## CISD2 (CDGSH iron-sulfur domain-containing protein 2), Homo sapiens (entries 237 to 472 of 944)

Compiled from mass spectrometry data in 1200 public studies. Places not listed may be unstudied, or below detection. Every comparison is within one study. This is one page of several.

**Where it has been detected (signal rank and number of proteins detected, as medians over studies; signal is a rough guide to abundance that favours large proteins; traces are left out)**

- LM3 cells | rank 1500 of 5300 (1 study)
- ventricular zone | rank 1100 of 2600 (1 study)
- THP-1 cells | rank 1500 of 4800 (15 studies, middle half 1300 to 2000)
- SNU-387 cells | rank 1700 of 6300 (2 studies, 1400 to 1900)
- amnion | rank 960 of 2100 (1 study)
- adrenal medulla | rank 1000 of 2400 (1 study)
- OV81.2 cells | rank 1800 of 7200 (1 study)
- cerebral cortex | rank 1600 of 5500 (4 studies, 940 to 1800)
- EOL-1 cells | rank 1600 of 5900 (1 study)
- MM6 cells | rank 1600 of 5900 (1 study)
- cancer-associated fibroblasts | rank 1700 of 6700 (2 studies, 1700 to 1800)
- MDA-MB-231-LM2 cells | rank 1600 of 5600 (1 study)
- dermal fibroblasts | rank 1600 of 5700 (9 studies, middle half 1400 to 2000)
- SW480 cells | rank 1800 of 6900 (7 studies, 820 to 3100)
- A549-hACE2 cells | rank 1700 of 6700 (1 study)
- cortical plate | rank 1100 of 2600 (1 study)
- U2OS cells | rank 1500 of 5000 (19 studies, middle half 1100 to 1900)
- A549-hACE2 cells (Homo sapiens with Severe acute respiratory syndrome coronavirus 2) | rank 1700 of 6700 (1 study)
- COR-L24 cells | rank 2000 of 8500 (1 study)
- SK-N-BE(2)-C cells | rank 1500 of 4700 (1 study)
- pancreatic cancer cells | rank 1700 of 6300 (3 studies, 1600 to 2800)
- Ramos cells | rank 1400 of 4500 (5 studies, 840 to 2600)
- melanoma | rank 1800 of 7300 (3 studies, 1400 to 2200)
- MOLM-13 cells | rank 1500 of 4800 (4 studies, 560 to 2100)
- MDA-MB-415 cells | rank 1400 of 4000 (1 study)
- medulloblastoma | rank 1900 of 7700 (2 studies, 1100 to 2600)
- Hs 578T cells | rank 1600 of 5800 (1 study)
- limbal epithelial stem cells | rank 1400 of 4100 (1 study)
- Huh1 cells | rank 1700 of 5900 (2 studies, 1300 to 2000)
- hCMEC/D3 cells | rank 1600 of 5500 (2 studies, 1100 to 2100)
- Capan-2 cells | rank 1300 of 3700 (2 studies, 1000 to 1600)
- HepAD38 cells | rank 1400 of 4400 (1 study)
- MCF10A cells | rank 1700 of 6300 (7 studies, 1200 to 2400)
- KGN cells | rank 1400 of 4100 (3 studies, 1200 to 2000)
- head and neck squamous cell carcinoma tumor | rank 2100 of 9200 (1 study)
- induced hepatocytes | rank 1700 of 5900 (1 study)
- skin organoid epidermis | rank 1800 of 7100 (1 study)
- hTERT RPE-1 cells | rank 1800 of 7100 (3 studies, 1800 to 2200)
- DLD-1 cells | rank 1600 of 5600 (6 studies, 1400 to 2000)
- C1R cells | rank 1000 of 2200 (1 study)
- Calu-3 cells (Homo sapiens with Severe acute respiratory syndrome coronavirus 2) | rank 1900 of 7400 (4 studies, 1100 to 2800)
- valve interstitial cells | rank 1900 of 7600 (1 study)
- PC-3 cells | rank 1800 of 6400 (9 studies, middle half 1400 to 2100)
- RC-K8 cells | rank 2000 of 7800 (1 study)
- kidney endothelial cells | rank 2000 of 8500 (1 study)
- hTERT-BJ-5ta fibroblasts | rank 1100 of 2300 (1 study)
- chronic lymphocytic leukemia cells | rank 1400 of 3800 (3 studies, 740 to 1400)
- Huh7 cells (Homo sapiens with MERS coronavirus) | rank 1800 of 6900 (1 study)
- NCI-H2030 cells | rank 1700 of 5600 (2 studies, 1400 to 1900)
- OPM-2 cells | rank 2000 of 8100 (1 study)
- KM12L4a cells | rank 1700 of 5600 (1 study)
- HT-1080 cells | rank 1600 of 5000 (5 studies, 1200 to 2700)
- PL-21 cells | rank 1700 of 5700 (1 study)
- neuroblastoma cells | rank 1200 of 2700 (2 studies, 780 to 1600)
- pancreatic stellate cells | rank 1500 of 4200 (1 study)
- Caco-2 cells | rank 1600 of 4900 (4 studies, 1200 to 1600)
- ERα-CALUX cells | rank 1600 of 4700 (1 study)
- cervical squamous cell carcinoma cells | rank 1800 of 6300 (1 study)
- NIH:OVCAR-3 cells | rank 1600 of 4900 (1 study)
- colon submucosa/wall | rank 1200 of 3000 (1 study)
- SW1463 cells | rank 2100 of 8600 (1 study)
- parietal cortex | rank 1400 of 3700 (1 study)
- OE33 cells | rank 1700 of 5500 (1 study)
- HCT116 cells | rank 1700 of 5400 (32 studies, middle half 1500 to 1900)
- SiHa cells (Homo sapiens with Human papillomavirus type 16) | rank 1400 of 3900 (1 study)
- A431 cells | rank 1800 of 6200 (4 studies, 910 to 2500)
- trigeminal ganglion | rank 1100 of 2300 (1 study)
- QBI-293 cells | rank 1900 of 7000 (1 study)
- high-grade glioma | rank 1600 of 4600 (1 study)
- SUM159PT cells | rank 1700 of 5600 (4 studies, 1200 to 3200)
- MelJuSo cells | rank 1600 of 5000 (2 studies, 1100 to 2200)
- SW480 and SW620 cells | rank 1400 of 3700 (1 study)
- podocytes | rank 1200 of 2700 (2 studies, 1100 to 1300)
- IMR-32 cells | rank 1300 of 3200 (1 study)
- RPTEC/TERT1 cells | rank 1500 of 4000 (1 study)
- neurons | rank 1800 of 5800 (1 study)
- iPSC-derived astrocytes | rank 1900 of 6800 (4 studies, 1200 to 4100)
- anterior lens capsule | rank 1700 of 5500 (1 study)
- heart left ventricle | rank 1700 of 5500 (3 studies, 1600 to 3200)
- HMEC-1 cells | rank 1300 of 3300 (1 study)
- HAP1 cells | rank 2000 of 7100 (10 studies, middle half 1400 to 2700)
- astrocytes (Homo sapiens with Human immunodeficiency virus 1 with Severe acute respiratory syndrome coronavirus 2) | rank 1700 of 5600 (1 study)
- colon goblet cells | rank 1900 of 6800 (1 study)
- hESC-derived organoids | rank 2000 of 7200 (1 study)
- nasal mucosa | rank 1500 of 4000 (1 study)
- iPSC-derived cortical neurons | rank 1700 of 5500 (2 studies, 1600 to 1900)
- SGBS preadipocytes | rank 1200 of 2600 (1 study)
- iPSC-derived macrophages | rank 1600 of 4500 (4 studies, 870 to 1600)
- H4 cells | rank 1700 of 5100 (1 study)
- lung | rank 1800 of 5800 (5 studies, 1200 to 2400)
- pelvis bone marrow | rank 1800 of 5500 (1 study)
- KBM-7 cells | rank 2100 of 7500 (1 study)
- SUP-T1 cells | rank 1200 of 2700 (2 studies, 860 to 1600)
- HPAC cells | rank 1900 of 6100 (1 study)
- iPS cells | rank 1600 of 4300 (3 studies, 1400 to 2200)
- sputum | rank 1200 of 2600 (1 study)
- DKFZ-BT40 cells | rank 1800 of 5600 (1 study)
- trophectoderm-like cells | rank 2200 of 8600 (1 study)
- MD55A3 cells | rank 2100 of 7700 (1 study)
- colorectal tumor | rank 1700 of 5100 (4 studies, 1500 to 2100)
- OKF6/TERT1 cells | rank 1500 of 4100 (1 study)
- craniopharyngioma | rank 1400 of 3600 (1 study)
- amniotic fluid cells | rank 1300 of 2700 (1 study)
- SKM-1 cells | rank 1900 of 6000 (1 study)
- pancreatic duct-like organoids | rank 1700 of 5200 (2 studies, 1400 to 2100)
- A549 cells (Homo sapiens with Severe acute respiratory syndrome coronavirus 2) | rank 1500 of 4100 (4 studies, 1500 to 3900)
- iPSC-derived retinal pigment epithelium | rank 2100 of 7600 (1 study)
- peripheral blood leukocytes | rank 1500 of 4100 (1 study)
- tonsil | rank 1700 of 5000 (1 study)
- ARPE-19 cells | rank 2000 of 6600 (2 studies, 1000 to 2900)
- MFM223 and MDA-MB-231 cells | rank 2000 of 6900 (1 study)
- muscle-tendon tissue | rank 1300 of 3000 (1 study)
- mural thrombus | rank 1000 of 1700 (1 study)
- lung endothelial cells | rank 2200 of 8500 (1 study)
- ovarian tumor | rank 2100 of 7300 (3 studies, 1300 to 2800)
- peripheral blood mononuclear cells | rank 1900 of 6100 (4 studies, 840 to 3100)
- LN-229 cells | rank 1300 of 2900 (1 study)
- tumor pericytes | rank 1800 of 5600 (1 study)
- intracellular in epithelial cells (Pseudomonas aeruginosa with Homo sapiens) | rank 1600 of 4200 (1 study)
- myocardium | rank 1900 of 6000 (1 study)
- bronchial epithelial cells | rank 1500 of 3700 (1 study)
- MDA-MB-231 cells | rank 1700 of 4800 (30 studies, middle half 1200 to 1900)
- synovial fibroblasts | rank 1600 of 4100 (2 studies, 1100 to 2000)
- HLE-B3 cells | rank 1700 of 4600 (1 study)
- U1 cells (Homo sapiens with Human immunodeficiency virus 1) | rank 2000 of 6400 (1 study)
- OE19 cells | rank 1400 of 3200 (1 study)
- HFF-1 cells | rank 1800 of 5400 (3 studies, 1600 to 1900)
- interventricular septum | rank 1800 of 5400 (1 study)
- patient-derived glioblastoma cells | rank 1600 of 4100 (1 study)
- liver endothelial cells | rank 2300 of 8400 (1 study)
- RCC4 cells | rank 2000 of 6300 (1 study)
- pleura | rank 1800 of 5500 (1 study)
- iPSC-derived neuronal cells | rank 2200 of 7600 (1 study)
- iPSC-derived neural cells | rank 2300 of 8300 (1 study)
- MO3.13 cells | rank 1200 of 2400 (2 studies, 1100 to 1300)
- double-positive cells | rank 1900 of 5800 (1 study)
- glioblastoma stem cells | rank 1300 of 2900 (2 studies, 1200 to 1500)
- OCI-AML5 cells | rank 1900 of 5900 (1 study)
- cerebellum | rank 1500 of 3700 (4 studies, 1200 to 2300)
- neuroepithelial stem cells | rank 1400 of 3200 (1 study)
- A375 cells | rank 1900 of 5900 (14 studies, middle half 1400 to 2100)
- peripheral blood AML blasts | rank 1900 of 5500 (1 study)
- Jurkat cells | rank 1900 of 5900 (16 studies, middle half 1400 to 2200)
- bone marrow mesenchymal stromal cells | rank 1700 of 4800 (2 studies, 1600 to 1900)
- T cells | rank 1600 of 4200 (6 studies, 1100 to 2500)
- Caco-2 cells (Homo sapiens with Severe acute respiratory syndrome coronavirus 2) | rank 1800 of 5100 (4 studies, 1100 to 2300)
- neutrophils | rank 1400 of 3100 (4 studies, 1300 to 2200)
- AML blasts | rank 1900 of 5800 (2 studies, 1700 to 2100)
- Huh7 cells (Homo sapiens with Severe acute respiratory syndrome coronavirus 2) | rank 1900 of 5900 (2 studies, 1600 to 2300)
- NCI-H1975 cells | rank 2200 of 7900 (1 study)
- epidermal keratinocytes | rank 1500 of 3400 (2 studies, 1300 to 1700)
- MCF7-TR cells | rank 1400 of 3100 (1 study)
- HK-2 cells (Homo sapiens with Severe acute respiratory syndrome coronavirus 2) | rank 1700 of 4300 (1 study)
- OCI-AML3 cells | rank 1700 of 4300 (3 studies, 1600 to 2300)
- mesangial cells | rank 2100 of 6800 (1 study)
- ES-2 cells | rank 1800 of 4800 (1 study)
- white matter | rank 1800 of 5200 (2 studies, 1600 to 2100)
- astrocytes (Homo sapiens with Severe acute respiratory syndrome coronavirus 2) | rank 1900 of 5600 (1 study)
- aortic endothelial cells | rank 2000 of 6100 (2 studies, 1900 to 2100)
- iPSC-derived myoblasts | rank 1900 of 5700 (1 study)
- transplanted colon organoids | rank 1800 of 4700 (1 study)
- HGEK-16 gingival keratinocytes (Homo sapiens with Aggregatibacter aphrophilus) | rank 1500 of 3300 (1 study)
- myotubes | rank 1600 of 3700 (2 studies, 1100 to 2000)
- MOLT-4 cells | rank 2000 of 6100 (1 study)
- T24 cells | rank 2000 of 5700 (3 studies, 1700 to 2400)
- right atrial appendage | rank 1600 of 3900 (1 study)
- lung adenocarcinoma cells | rank 2200 of 7100 (2 studies, 1800 to 2600)
- H1299 cells | rank 2200 of 7300 (3 studies, 920 to 4200)
- KG-1 cells | rank 2000 of 6000 (1 study)
- blood neutrophils | rank 1600 of 3800 (9 studies, middle half 1200 to 1800)
- GAMG cells | rank 2200 of 7000 (2 studies, 1400 to 2900)
- SQ20B cells | rank 1500 of 3200 (1 study)
- LS174T cells | rank 2000 of 6000 (1 study)
- intestinal epithelial cell monolayers | rank 1900 of 5500 (1 study)
- vertebra bone marrow | rank 1900 of 5400 (1 study)
- colon mucosa | rank 1800 of 4600 (2 studies, 1700 to 1900)
- iris | rank 1400 of 2800 (1 study)
- HGEK-16 gingival keratinocytes | rank 1500 of 3100 (1 study)
- RS4;11 cells | rank 2000 of 5800 (1 study)
- 3D bone model | rank 1500 of 3300 (1 study)
- THP-1 macrophages | rank 1800 of 4900 (5 studies, 1700 to 2500)
- HGEK-16 gingival keratinocytes (Homo sapiens with Aggregatibacter actinomycetemcomitans) | rank 1500 of 3300 (1 study)
- OECM-1 cells | rank 2100 of 6700 (1 study)
- iPSC-derived cardiomyocyte differentiation culture | rank 1700 of 4400 (1 study)
- sperm | rank 1800 of 4500 (6 studies, 320 to 2000)
- kidney tubular epithelial cells | rank 2500 of 9200 (1 study)
- Expi293F cells | rank 1500 of 3400 (1 study)
- MDA-MB-468 cells | rank 2000 of 5600 (5 studies, 1600 to 2400)
- cerebellar cortex | rank 1000 of 1500 (1 study)
- SW620 cells | rank 2200 of 6800 (3 studies, 1900 to 2900)
- HGEK-16 gingival keratinocytes (Homo sapiens with Aggregatibacter aphrophilus with Aggregatibacter actinomycetemcomitans) | rank 1500 of 3300 (1 study)
- acute myeloid leukemia cells | rank 1700 of 4300 (1 study)
- KM12 cells | rank 2000 of 5500 (2 studies, 1400 to 2500)
- SK-OV-3 cells | rank 1800 of 4900 (2 studies, 1800 to 1900)
- brain | rank 1800 of 4500 (4 studies, 380 to 2500)
- cardiac endothelial cells | rank 2400 of 8400 (1 study)
- differentiated neurons | rank 1500 of 3200 (1 study)
- embryonic stem cells | rank 2300 of 7200 (5 studies, 380 to 3400)
- hippocampal graft (Homo sapiens with Mus musculus) | rank 2300 of 7600 (1 study)
- intermediate monocytes | rank 1700 of 4100 (1 study)
- imBMEP-A cells | rank 1600 of 3500 (1 study)
- SK-BR-3 cells | rank 2000 of 5600 (3 studies, 890 to 2100)
- N/TERT keratinocytes | rank 1800 of 4700 (1 study)
- lung tumor | rank 1800 of 4700 (5 studies, 750 to 3000)
- temporal cortex | rank 1900 of 4800 (2 studies)
- SIG-M5 cells | rank 2100 of 5800 (1 study)
- umbilical vein endothelial cells | rank 2000 of 5600 (4 studies, 1800 to 3100)
- hematopoietic stem cells | rank 1600 of 3500 (1 study)
- breast tumor | rank 1700 of 4100 (5 studies, 1000 to 3200)
- VCaP cells | rank 2200 of 6300 (2 studies, 1700 to 2600)
- BPH1 cells | rank 1100 of 1600 (1 study)
- brain organoids (Homo sapiens with Oropouche virus) | rank 2000 of 5200 (1 study)
- colon | rank 1800 of 4300 (6 studies, 1300 to 2300)
- WI-38 cells | rank 1400 of 2500 (1 study)
- aortic valve | rank 1700 of 3800 (1 study)
- MCF7 and T47D cells | rank 2400 of 7400 (1 study)
- D283 Med cells | rank 2700 of 9600 (1 study)
- LGG275 astrocytoma cells | rank 2000 of 5300 (1 study)
- LS180 cells | rank 2900 of 11000 (1 study)
- urinary bladder | rank 1900 of 4600 (1 study)
- kidney | rank 1600 of 3600 (6 studies, 1100 to 2500)
- monocytes (Homo sapiens with Zika virus) | rank 1500 of 2800 (1 study)
- activated CD4+ T cells | rank 1600 of 3400 (1 study)
- left ventricle myocardium | rank 1400 of 2700 (2 studies, 1100 to 1800)
- skin | rank 1700 of 3600 (6 studies, 670 to 2500)
- JSQ-3 cells | rank 1600 of 3300 (1 study)
- stem cell-derived cerebral organoids | rank 2100 of 5600 (1 study)
- LP-1 cells | rank 2500 of 8100 (1 study)
- skin-derived mast cells | rank 1800 of 4100 (1 study)
- HUVEC-CS cells | rank 2200 of 5900 (1 study)
- skin fibroblasts | rank 1900 of 4500 (6 studies, 1100 to 4800)
- SK-N-SH cells (Homo sapiens with Severe acute respiratory syndrome coronavirus 2) | rank 1900 of 4600 (1 study)
- HaCaT cells | rank 2100 of 5800 (5 studies, 740 to 2500)
- skeletal muscle fibers | rank 1300 of 2200 (4 studies, 1000 to 2100)
- brainstem | rank 1800 of 4000 (1 study)
- pluripotent stem cell-derived neurons | rank 1800 of 4100 (1 study)